SRBD1 – S1 RNA-binding domain-containing protein 1, Homo sapiens (entries 1 to 253 of 506)

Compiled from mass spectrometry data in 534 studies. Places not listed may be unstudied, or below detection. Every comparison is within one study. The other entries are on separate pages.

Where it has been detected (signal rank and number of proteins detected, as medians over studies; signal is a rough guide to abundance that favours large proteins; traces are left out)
  143B cells	rank 400 of 4500 (1 study)
  myotubes	rank 620 of 4800 (1 study)
  D283 Med cells	rank 1000 of 9600 (1 study)
  RC-K8 cells	rank 1200 of 7800 (1 study)
  NCI-H929 cells	rank 1300 of 8500 (1 study)
  cardiac organoids	rank 1100 of 6600 (1 study)
  SK-MEL-2 cells	rank 1200 of 6600 (1 study)
  KCNR cells	rank 1400 of 8700 (1 study)
  K029A cells	rank 1300 of 6600 (1 study)
  MAST109 cells	rank 1600 of 8700 (1 study)
  OCI-Ly1 cells	rank 1600 of 7900 (1 study)
  JJN-3 cells	rank 1700 of 8400 (1 study)
  cancer cell lines	rank 1600 of 7300 (1 study)
  LPS141 cells	rank 1500 of 6600 (1 study)
  LS180 cells	rank 2000 of 11000 (1 study)
  cortical neurons	rank 870 of 2200 (1 study)
  ovarian clear cell carcinoma cells	rank 1500 of 6100 (1 study)
  Merkel cell carcinoma xenograft tumor (Homo sapiens with Mus musculus)	rank 2000 of 11000 (1 study)
  iPSC-derived neural cells	rank 1900 of 8300 (1 study)
  MEL202 R625G-DEG cells	rank 1900 of 7900 (1 study)
  bone marrow plasma cells	rank 1700 of 5900 (1 study)
  CHP-212 cells	rank 970 of 1900 (1 study)
  KBM-7 cells	rank 2000 of 7500 (1 study)
  Flp-In T-REx 293 cells	rank 2100 of 8300 (1 study)
  testis	rank 1700 of 5700 (1 study)
  stem cell-derived cerebral organoids	rank 1700 of 5600 (1 study)
  SCC13 cells	rank 1500 of 4400 (1 study)
  iPSC-derived cardiac cells	rank 2000 of 6800 (1 study)
  Mast97 cells	rank 2300 of 8700 (1 study)
  HT-1080 cells	rank 2200 of 8500 (2 studies, 2100 to 2300)
  foreskin fibroblasts	rank 2100 of 7200 (1 study)
  Huh7 cells (Homo sapiens with Severe acute respiratory syndrome coronavirus 2)	rank 1900 of 5900 (2 studies, 1100 to 2600)
  embryonic stem cells	rank 2100 of 7100 (6 studies, 1100 to 4300)
  SU.86.86 cells	rank 2200 of 7900 (1 study)
  fibroblasts (Homo sapiens with Human betaherpesvirus 5)	rank 2100 of 6900 (1 study)
  NALM-6 cells	rank 2300 of 8100 (1 study)
  LNCaP AI cells	rank 2100 of 6700 (1 study)
  embryoid bodies	rank 2200 of 7200 (1 study)
  BLM cells	rank 2300 of 7700 (1 study)
  WM239A cells	rank 2200 of 7200 (1 study)
  NCI-H660 cells	rank 2500 of 9500 (1 study)
  1BR3-hTERT cells	rank 2200 of 7400 (1 study)
  1321N1 cells	rank 2800 of 11000 (1 study)
  293T cells	rank 2300 of 7600 (1 study)
  293T cells (Homo sapiens with Severe acute respiratory syndrome coronavirus 2)	rank 2300 of 7600 (1 study)
  N/TERT-1 keratinocytes	rank 2200 of 6900 (1 study)
  SK-N-BE(2) cells (Homo sapiens with Human alphaherpesvirus 3)	rank 2000 of 5600 (1 study)
  KM12 cells	rank 2200 of 6700 (1 study)
  VL-17A cells	rank 2100 of 6100 (1 study)
  PSN1 cells	rank 2600 of 8900 (1 study)
  osteosarcoma cells	rank 2300 of 7100 (1 study)
  brain microvascular endothelial cells	rank 1900 of 4900 (3 studies, 1700 to 4800)
  kidney tubular epithelial cells	rank 2700 of 9200 (1 study)
  2-cell embryo	rank 2200 of 6100 (1 study)
  SNU-C5 cells (Homo sapiens with Escherichia coli)	rank 2700 of 9100 (1 study)
  medulloblastoma tumor	rank 2600 of 8300 (1 study)
  HAP1 cells	rank 2400 of 7100 (10 studies, middle half 1700 to 2800)
  A549 cells (Homo sapiens with Human adenovirus C serotype 5)	rank 2200 of 5600 (1 study)
  GP2d cells	rank 2300 of 6200 (1 study)
  iPSC-derived neuronal cells	rank 2600 of 7600 (1 study)
  liver	rank 2300 of 6000 (5 studies, 730 to 3700)
  HMC3 cells	rank 2700 of 8100 (2 studies, 1900 to 3400)
  SK-MEL-147 cells	rank 2700 of 8000 (1 study)
  giant cell tumor of bone cells	rank 2500 of 7000 (1 study)
  CD34+ hematopoietic stem/progenitor cells	rank 2500 of 7000 (1 study)
  TIG-3 cells	rank 2500 of 6700 (1 study)
  RH36 cells	rank 2000 of 4300 (1 study)
  KYSE-270 cells	rank 2800 of 8300 (1 study)
  iPSC-derived midbrain progenitor cells	rank 2500 of 6700 (1 study)
  MCF7 and T47D cells	rank 2600 of 7400 (1 study)
  SNU-C5 cells	rank 2700 of 8000 (1 study)
  SH-SY5Y cells	rank 2700 of 8000 (10 studies, middle half 2200 to 3500)
  breast	rank 2400 of 5900 (1 study)
  A431 cells	rank 2800 of 7900 (1 study)
  LGG275 astrocytoma cells	rank 2300 of 5300 (1 study)
  urothelial cells (Homo sapiens with BK polyomavirus)	rank 2700 of 7500 (1 study)
  urothelial cells	rank 2700 of 7500 (1 study)
  bone marrow mesenchymal stem cells	rank 2700 of 7100 (1 study)
  kidney	rank 2500 of 6400 (1 study)
  prostate tumor orthograft (Homo sapiens with Mus musculus)	rank 1800 of 3100 (1 study)
  Huh7 cells	rank 2800 of 7500 (8 studies, middle half 2300 to 4100)
  iPSC-derived neurons	rank 2800 of 7500 (4 studies, 2400 to 5100)
  lentoid bodies	rank 3100 of 8700 (1 study)
  BT-20 cells	rank 3000 of 8100 (1 study)
  osteoblasts	rank 2800 of 7100 (1 study)
  SK-MEL-28 cells	rank 3400 of 11000 (1 study)
  THP-1 cells	rank 2300 of 4800 (3 studies, 1600 to 3900)
  Hs 578T cells	rank 2500 of 5600 (2 studies, 1800 to 3200)
  HCT116 cells	rank 2600 of 6100 (22 studies, middle half 2200 to 3200)
  LS1034 cells	rank 3000 of 7900 (1 study)
  MDA-MB-468 cells	rank 2500 of 5600 (3 studies, 1900 to 3000)
  DKFZ-BT40 cells	rank 2500 of 5600 (1 study)
  pluripotent stem cells	rank 2600 of 5600 (1 study)
  dermal microvascular endothelial cells	rank 2800 of 6700 (2 studies, 1600 to 3900)
  A375 cells	rank 2900 of 7400 (6 studies, 1800 to 3400)
  pancreatic neuroendocrine neoplasm	rank 2800 of 7000 (1 study)
  A549 cells (Homo sapiens with Influenza A virus)	rank 3200 of 8600 (3 studies, 1300 to 5000)
  CD4+ T cells	rank 3000 of 7700 (2 studies, 1900 to 4100)
  cervical squamous cell carcinoma cells	rank 2700 of 6300 (1 study)
  OVCAR-3 cells	rank 3200 of 8700 (2 studies, 2800 to 3600)
  liver sinusoidal endothelial cells	rank 2800 of 6800 (1 study)
  SUM159PT cells	rank 2800 of 6400 (3 studies, 2300 to 3100)
  HepG2 cells	rank 2900 of 7200 (15 studies, middle half 2300 to 3700)
  induced pluripotent stem cells	rank 3000 of 7300 (17 studies, middle half 2200 to 3200)
  iPSC-derived cardioids	rank 2400 of 4600 (1 study)
  MO3.13 cells	rank 2000 of 3200 (1 study)
  KM12C cells	rank 2900 of 6800 (1 study)
  ARPE-19 cells	rank 3200 of 8300 (1 study)
  iPSC-derived cardiomyocytes	rank 2800 of 6200 (3 studies, 1900 to 3700)
  fibroblasts (Homo sapiens with Murine respirovirus)	rank 3100 of 7300 (1 study)
  fibroblasts	rank 3100 of 7300 (3 studies, 2700 to 3100)
  HFFF-TERT fibroblasts (Homo sapiens with Human betaherpesvirus 5)	rank 3000 of 7000 (2 studies, 2100 to 3900)
  neural progenitor cells	rank 2900 of 6500 (4 studies, 680 to 3800)
  articular chondrocytes	rank 3100 of 7200 (1 study)
  HEK293T cells	rank 2900 of 6300 (28 studies, middle half 2100 to 3800)
  LM2 cells	rank 3100 of 7400 (1 study)
  RD cells	rank 3200 of 7700 (2 studies, 2700 to 3700)
  pancreatic islets	rank 2600 of 5200 (2 studies, 2400 to 2800)
  pancreas	rank 2700 of 5400 (2 studies, 1600 to 3700)
  lung	rank 3600 of 9800 (2 studies, 3000 to 4100)
  NT2-D1 cells	rank 2500 of 4800 (1 study)
  hESC-derived organoids	rank 3100 of 7200 (1 study)
  HFFF-TERT fibroblasts	rank 3000 of 6900 (2 studies, 3000 to 3100)
  PEO1 cells	rank 2900 of 6300 (1 study)
  SEM cells	rank 3300 of 8100 (1 study)
  A549-hACE2 cells	rank 3000 of 6700 (1 study)
  A549-hACE2 cells (Homo sapiens with Severe acute respiratory syndrome coronavirus 2)	rank 3000 of 6700 (1 study)
  OV231 cells	rank 3100 of 7200 (1 study)
  T-ALL cells	rank 3200 of 7500 (1 study)
  Ishikawa cells	rank 3100 of 6800 (1 study)
  HCT-15 cells	rank 2700 of 5400 (1 study)
  MCF-7 cells	rank 3100 of 6900 (15 studies, middle half 2400 to 3700)
  TT cells	rank 3400 of 8100 (1 study)
  DLD-1 cells	rank 3100 of 6600 (5 studies, 1200 to 3600)
  MDA-MB-231 cells	rank 3000 of 6400 (14 studies, middle half 2200 to 3600)
  OMM2.5 cells	rank 2200 of 3400 (1 study)
  AMO-1 cells	rank 2700 of 5300 (1 study)
  pancreatic tumor	rank 3400 of 8200 (2 studies)
  cultured breast cell line	rank 3200 of 6900 (1 study)
  U-87 MG cells	rank 3400 of 7900 (2 studies, 3100 to 3700)
  HEL92.1.7 cells	rank 2900 of 5800 (1 study)
  valve interstitial cells	rank 3300 of 7600 (1 study)
  A-498 cells	rank 3300 of 7400 (1 study)
  A2780 cells	rank 3300 of 7300 (3 studies, 3000 to 4800)
  CD8+ CAR-T cells	rank 3100 of 6400 (1 study)
  medulloblastoma	rank 3400 of 7700 (2 studies, 2600 to 4200)
  Kasumi-1 cells	rank 2800 of 5200 (2 studies, 2200 to 3400)
  HFFF-TERT fibroblasts (Homo sapiens with Vaccinia virus)	rank 3200 of 6900 (2 studies)
  MM.1S cells	rank 3000 of 5900 (5 studies, 1600 to 4800)
  tumor	rank 3100 of 6200 (1 study)
  DKFZ-BT66 cells	rank 2900 of 5700 (1 study)
  iPS cells	rank 2600 of 4300 (3 studies, 2200 to 3900)
  COR-L24 cells	rank 3600 of 8500 (1 study)
  vertebra bone marrow	rank 2900 of 5400 (1 study)
  SD-1 cells	rank 3000 of 5700 (1 study)
  DAOY cells	rank 3300 of 7000 (1 study)
  PC-3 cells	rank 3400 of 7500 (5 studies, 2200 to 3900)
  HEK293 cells	rank 3300 of 7200 (24 studies, middle half 2900 to 4300)
  glioma stem cells	rank 3700 of 8500 (2 studies, 2900 to 4400)
  OCI-AML3 cells	rank 2900 of 5200 (2 studies, 2400 to 3300)
  retinal pigment epithelium	rank 3400 of 7100 (1 study)
  SK-BR-3 cells	rank 3000 of 5700 (2 studies)
  HCCLM3 cells	rank 3100 of 5800 (1 study)
  NCI-H1975 cells	rank 3600 of 7900 (1 study)
  exocrine pancreas	rank 3100 of 5800 (2 studies, 2900 to 3300)
  U1 cells (Homo sapiens with Human immunodeficiency virus 1)	rank 3200 of 6400 (1 study)
  A549-ACE2 cells	rank 3100 of 5700 (2 studies, 2900 to 3200)
  T24 cells	rank 3600 of 7700 (2 studies, 2900 to 4200)
  pelvis	rank 3000 of 5400 (1 study)
  mesenchymal stem cells	rank 3400 of 6900 (2 studies, 2900 to 3800)
  HaCaT cells (Homo sapiens with Human alphaherpesvirus 1)	rank 3300 of 6600 (1 study)
  lung adenocarcinoma cells	rank 3400 of 7100 (2 studies, 2000 to 4800)
  iPSC-derived astrocytes	rank 3300 of 6800 (3 studies, 2700 to 4700)
  RKO cells	rank 3400 of 7200 (2 studies, 2600 to 4300)
  acute myeloid leukemia cells	rank 2600 of 4300 (1 study)
  midbrain organoids	rank 3200 of 6300 (1 study)
  A549-ACE2 cells (Homo sapiens with Severe acute respiratory syndrome coronavirus 2)	rank 3100 of 5700 (2 studies, 2800 to 3300)
  HEK293T cells (Homo sapiens with Severe acute respiratory syndrome coronavirus 2)	rank 2900 of 5200 (1 study)
  synovial membrane	rank 3400 of 7000 (1 study)
  U2OS cells	rank 3400 of 7000 (10 studies, middle half 2600 to 3600)
  renal proximal tubular epithelial cells	rank 3500 of 7500 (1 study)
  U-937 cells	rank 3300 of 6400 (3 studies, 1200 to 3300)
  colon organoids	rank 3500 of 7500 (1 study)
  prostate cancer cells	rank 3700 of 8400 (2 studies, 2800 to 4700)
  DU145 cells	rank 3200 of 6000 (1 study)
  RPE-1 cells	rank 2800 of 4600 (1 study)
  pancreatic cancer cells	rank 3200 of 6300 (3 studies, 1700 to 4700)
  VCaP cells	rank 3500 of 7100 (1 study)
  KM12SM cells	rank 3400 of 6700 (1 study)
  vertebra	rank 3100 of 5700 (1 study)
  HL-60 cells	rank 3100 of 5700 (3 studies, 1000 to 3400)
  SaOS-2 cells	rank 3000 of 5400 (2 studies, 2300 to 3800)
  MOLT-4 cells	rank 3200 of 6100 (1 study)
  mammary xenograft tumor (Homo sapiens with Mus musculus)	rank 3700 of 8100 (1 study)
  AML cells	rank 3200 of 6000 (1 study)
  cultured cancer cells	rank 3800 of 8300 (1 study)
  blood neutrophils	rank 3000 of 5000 (1 study)
  renal proximal tubular epithelial cells (Homo sapiens with BK polyomavirus)	rank 3600 of 7500 (1 study)
  gastric cancer cell lines	rank 3600 of 7500 (1 study)
  KG-1a cells	rank 3300 of 6000 (1 study)
  neural stem cells	rank 3900 of 8400 (2 studies, 3500 to 4300)
  MDA-MB-231-LM2 cells	rank 3200 of 5600 (1 study)
  metastatic pancreatic ductal adenocarcinoma tumor	rank 3500 of 7000 (1 study)
  right atrium	rank 3100 of 5300 (1 study)
  H441 cells	rank 3700 of 7700 (2 studies, 3500 to 3900)
  MKL-1 cells (Homo sapiens with Merkel cell polyomavirus)	rank 2700 of 3900 (1 study)
  SW1463 cells	rank 4000 of 8600 (1 study)
  OV81.2 cells	rank 3600 of 7200 (1 study)
  SIG-M5 cells	rank 3300 of 5800 (1 study)
  KM12L4a cells	rank 3200 of 5600 (1 study)
  naive pluripotent stem cells	rank 2800 of 4300 (1 study)
  A549 cells (Homo sapiens with Simian adenovirus Y25 with Severe acute respiratory syndrome coronavirus 2)	rank 3400 of 6400 (1 study)
  mobilized peripheral blood CD34+ cells	rank 3900 of 8300 (1 study)
  Ramos cells	rank 3500 of 6600 (1 study)
  germinal vesicle oocytes	rank 3300 of 6000 (1 study)
  Calu-3 cells	rank 3700 of 7400 (1 study)
  peripheral blood leukemia cells	rank 3200 of 5600 (2 studies, 3200 to 3300)
  SW620 cells	rank 3500 of 6800 (3 studies, 3200 to 4100)
  OE33 cells	rank 3200 of 5500 (1 study)
  iPSC-derived microglia	rank 3500 of 6700 (2 studies, 3100 to 3900)
  MIA PaCa-2 cells	rank 3600 of 6900 (4 studies, 3000 to 4500)
  NB4 cells	rank 3300 of 6000 (1 study)
  SK-N-BE(2) cells	rank 3500 of 6600 (2 studies, 2000 to 5000)
  induced neurons	rank 3800 of 7600 (3 studies, 2700 to 3800)
  QBI-293 cells	rank 3600 of 7000 (1 study)
  umbilical vein endothelial cells	rank 3500 of 6700 (1 study)
  colorectal tumor	rank 4300 of 10000 (1 study)
  SW480 cells	rank 3700 of 7400 (6 studies, 1700 to 4700)
  leukemic stem/progenitor cells	rank 3900 of 7800 (1 study)
  K562 cells	rank 3700 of 7100 (13 studies, middle half 3000 to 4100)
  trophectoderm-like cells	rank 4100 of 8600 (1 study)
  peripheral blood AML blasts	rank 3300 of 5500 (1 study)
  ML-2 cells	rank 3400 of 5800 (1 study)
  Huh7 cells (Homo sapiens with MERS coronavirus)	rank 3700 of 6900 (1 study)
  colorectal cancer organoids	rank 3500 of 6200 (1 study)
  Panc 10.05 cells	rank 3300 of 5500 (1 study)
  MM6 cells	rank 3400 of 5900 (1 study)
  RS4;11 cells	rank 3400 of 5800 (1 study)
  22Rv1 cells	rank 3700 of 7000 (2 studies, 3200 to 4300)
  LS174T cells	rank 3500 of 6000 (1 study)
  HMy2.C1R cells	rank 3900 of 7700 (1 study)
  breast tumor	rank 3400 of 5700 (2 studies, 2700 to 4000)
  A549 cells	rank 3800 of 7100 (18 studies, middle half 3400 to 4300)
  NCI-H1568 cells	rank 3800 of 7200 (1 study)
  MelJuSo cells	rank 3700 of 6700 (1 study)
  TEX cells	rank 3700 of 6800 (1 study)
  N/TERT keratinocytes	rank 3100 of 4700 (1 study)
  BT-474 cells	rank 4000 of 7700 (2 studies, 3500 to 4400)
  AsPC-1 cells	rank 3700 of 6700 (1 study)
  hTERT RPE-1 cells	rank 4000 of 7800 (2 studies, 2500 to 5400)
  MCF10A cells	rank 3900 of 7300 (4 studies, 3300 to 4500)
  SKM-1 cells	rank 3500 of 6000 (1 study)
  BE(2)-C cells	rank 3300 of 5400 (2 studies, 2200 to 4500)